Title: Escherichia coli sufD Iron-sulfur cluster assembly protein SufD

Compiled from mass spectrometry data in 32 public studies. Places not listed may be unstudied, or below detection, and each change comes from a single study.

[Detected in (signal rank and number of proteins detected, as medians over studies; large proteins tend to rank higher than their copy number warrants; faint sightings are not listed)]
- cultured cells	rank 900 of 2000 (25 studies, middle half 760 to 1000)
- cultured cells (Escherichia coli with Escherichia phage hildybeyeler)	rank 1100 of 2400 (1 study)
- cultured cells (Escherichia coli with Escherichia virus T7)	rank 1200 of 2700 (1 study)
- biofilm	rank 1400 of 2200 (2 studies, 1100 to 1800)

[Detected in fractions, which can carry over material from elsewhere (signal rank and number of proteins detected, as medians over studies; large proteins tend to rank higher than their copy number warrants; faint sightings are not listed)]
- cultured cells, soluble high molecular weight fraction	rank 500 of 1800 (1 study)

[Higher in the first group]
- nanopillar surface NW-850-5 vs smooth titanium control surface — Escherichia coli K12 cells recovered from titanium discs after 24 h — 1.7-fold (n=3)
- fur ryhB double deletion vs wild type, anaerobic growth — uropathogenic Escherichia coli CFT073 cells grown in MOPS glucose minimal medium — 2.5-fold (n=3)
- fur ryhB double deletion vs wild type, aerobic growth — uropathogenic Escherichia coli CFT073 cells grown in MOPS glucose minimal medium — 5.8-fold (n=3)
- aerobic vs anaerobic growth, wild type — uropathogenic Escherichia coli CFT073 cells grown in MOPS glucose minimal medium — 1.7-fold (n=3)
- fur deletion vs wild type, anaerobic growth — Escherichia coli K-12 MG1655 cells grown in MOPS glucose minimal medium — 1.7-fold (n=3); this study has 3 more such comparisons
- early stationary phase vs exponential phase — Escherichia coli K-12 DH5α cells grown in M9LB medium — 2-fold (n=3)
- lon E240K suppressor vs rnpA49 parent, both at 30 C — Escherichia coli K-12 MG1655 cultures — 1.6-fold (n=2)
- lon E240K suppressor vs rnpA49 parent, both at 40 C — Escherichia coli K-12 MG1655 cultures — 1.6-fold (n=2)
- 2,2'-dipyridyl (iron chelation) vs no chelator, in tusA deletion — Escherichia coli BW25113 cells grown anaerobically in LB with nitrate — 9.4-fold (n=3)

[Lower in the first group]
- editing-deficient IleRS vs wild-type IleRS, both with clpB deletion and valine added — Escherichia coli K-12 cells — 1.9-fold (n=4)
- editing-deficient IleRS vs wild-type IleRS, both with clpB deletion and norvaline added — Escherichia coli K-12 cells — 1.9-fold (n=4)
- norvaline added vs no addition, editing-deficient IleRS with clpB deletion — Escherichia coli K-12 cells — 1.7-fold (n=4)
- valine added vs no addition, editing-deficient IleRS — Escherichia coli K-12 cells — 1.6-fold (n=4)
- norvaline added vs no addition, editing-deficient IleRS — Escherichia coli K-12 cells — 2.4-fold (n=4)
- 90 min outgrowth vs stationary phase (0 min) — Escherichia coli K-12 cells growing in LB — 5-fold (n=2)
- exponential phase vs lag phase — Escherichia coli K-12 DH5α cells grown in M9LB medium — 1.8-fold (n=3)
- hfq deletion vs wild type — Escherichia coli K-12 MG1655 cells grown in Gutnick minimal medium and nitrogen-starved for 24 h — 1.4-fold (n=3)
- tusA deletion vs wild type — Escherichia coli BW25113 cells grown anaerobically in LB with nitrate — 2-fold (n=3)
- mnmA deletion vs wild type — Escherichia coli BW25113 cells grown anaerobically in LB with nitrate — 1.7-fold (n=3)
- evolved K4Me1 vs K4e parental strain — engineered formatotrophic Escherichia coli K4 strains — 5.3-fold (n=3)
- evolved K4Me2 vs K4e parental strain — engineered formatotrophic Escherichia coli K4 strains — 5.5-fold (n=3)
- glucose plus casamino acids vs glucose only, wild type — Escherichia coli BW25113 cells grown in M9 minimal medium — 1.7-fold (n=3)

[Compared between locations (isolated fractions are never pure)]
- outer membrane vesicles vs parent whole bacteria — Escherichia coli cultured cells — 25-fold higher (n=3)